# Large ribosomal subunit protein uL22 (MGAL_10B051120), Mytilus galloprovincialis

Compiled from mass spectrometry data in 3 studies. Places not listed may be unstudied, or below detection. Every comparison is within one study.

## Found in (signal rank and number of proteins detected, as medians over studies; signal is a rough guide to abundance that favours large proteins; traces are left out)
oocytes	rank 810 of 2700 (1 study)
gill	rank 1100 of 3600 (1 study)
hemocytes	rank 740 of 1100 (1 study)